Gramd1c Protein Aster-C, Mus musculus [Q8CI52]

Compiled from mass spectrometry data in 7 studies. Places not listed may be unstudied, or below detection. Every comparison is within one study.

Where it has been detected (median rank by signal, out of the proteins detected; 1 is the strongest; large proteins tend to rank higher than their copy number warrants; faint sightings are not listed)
- round spermatids | rank 3300 of 7000 (1 study)
- pancreatic islets | rank 4900 of 8500 (2 studies, 4600 to 5200)

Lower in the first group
- primary hepatocytes isolated from mouse liver, cultured; Lrrc58 siRNA B vs scramble siRNA: 1.5-fold (n=5)
- liver of mice; CDAHFD vs regular chow: 1.5-fold (n=6)
- liver of male C57BL/6 mice; NPLC0393 vs no NPLC0393, both with CCl4: 1.4-fold (n=3)
- sorted male germ cells from mouse testis; round spermatids vs late diplotene spermatocytes: 2.1-fold (n=3)

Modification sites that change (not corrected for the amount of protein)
- S281 phosphorylation (Q8CI52): isolated pancreatic islets of mice; norepinephrine (30 min) vs untreated: 1.4-fold lower (n=3)